Title: Effect of MuRF1 knockdown on culture-medium metabolites of mouse HL-1 cardiomyocytes 12 hours after stretch

HL-1 mouse atrial cardiomyocytes with a MuRF1 shRNA or a scrambled control shRNA were stretched cyclically for 6 hours. They were then kept for 12 hours without stretch, an in vitro model of the mechanical unloading produced by left ventricular assist devices. MuRF1 is a muscle-specific E3 ubiquitin ligase, and the medium was profiled by GC-MS.

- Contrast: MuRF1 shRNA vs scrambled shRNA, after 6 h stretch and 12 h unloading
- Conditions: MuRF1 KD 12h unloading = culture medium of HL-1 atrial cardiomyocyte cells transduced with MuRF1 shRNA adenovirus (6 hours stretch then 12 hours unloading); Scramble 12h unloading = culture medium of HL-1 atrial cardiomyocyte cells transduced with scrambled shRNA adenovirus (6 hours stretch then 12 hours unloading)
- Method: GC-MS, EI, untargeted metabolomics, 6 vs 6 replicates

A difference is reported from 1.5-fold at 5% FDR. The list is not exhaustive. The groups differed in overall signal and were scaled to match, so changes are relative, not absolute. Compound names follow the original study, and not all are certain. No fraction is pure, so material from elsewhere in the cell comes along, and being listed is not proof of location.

Of 89 compounds compared, 4 were higher and 2 lower in “MuRF1 KD 12h unloading” than in “Scramble 12h unloading”.

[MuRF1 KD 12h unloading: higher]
- N-Methylglutamic acid [8×, 6/6 agree]
- Gluconic acid or Sugar acid [2.3×, 5/5 agree]
- Methionine [2×, 6/6 agree]
- Threose or Erythrose [1.8×, 5/5 agree]

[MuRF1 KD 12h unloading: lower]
- 4-Hydroxyphenylacetic acid [7.9×, 3/3 agree]

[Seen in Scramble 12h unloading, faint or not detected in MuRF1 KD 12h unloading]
- 4-Hydroxymandelic acid [6/6 replicates]

N-methylglutamic acid is about 8-fold higher and 4-hydroxyphenylacetic acid about 8-fold lower in medium from knockdown cells. Methionine is also raised.